== ATP10 Mitochondrial ATPase complex subunit ATP10, Saccharomyces cerevisiae ==

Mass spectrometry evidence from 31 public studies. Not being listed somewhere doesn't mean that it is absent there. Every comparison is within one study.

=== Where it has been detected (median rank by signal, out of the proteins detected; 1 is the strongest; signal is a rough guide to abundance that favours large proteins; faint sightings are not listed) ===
- cultured cells: rank 2100 of 3900 (21 studies, middle half 1800 to 2500)

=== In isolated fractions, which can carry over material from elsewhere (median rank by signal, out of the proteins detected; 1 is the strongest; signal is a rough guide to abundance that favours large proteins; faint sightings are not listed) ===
- cultured cells, mitochondria: rank 550 of 2600 (5 studies, 250 to 860)

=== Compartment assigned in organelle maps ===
- mitochondrion: yeast cells

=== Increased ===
- UPF3 deletion vs wild type — Saccharomyces cerevisiae cells — 1.8× (n=4)
- oleate vs glucose as carbon source — whole cells of Saccharomyces cerevisiae strain BY4741 — 1.6× (n=4)

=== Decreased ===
- 10 h vs 0 h in sporulation medium — diploid SK1 budding yeast cells — 1.8× (n=3)
- desiccated and rehydrated soluble fraction vs total lysate — clarified lysate of Saccharomyces cerevisiae BY4742 cells from log-phase culture — 1.5× (n=3)

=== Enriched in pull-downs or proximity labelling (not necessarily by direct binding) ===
- DestniID-Odc1 proximity labeling vs empty-vector control — streptavidin pull-downs of desthiobiotin-labeled proteins from Saccharomyces cerevisiae cells — 2.3× (n=3)
- Psd1-His vs untagged wild type — Psd1-His containing complexes from mitochondria of Saccharomyces cerevisiae — 9.7× (n=4)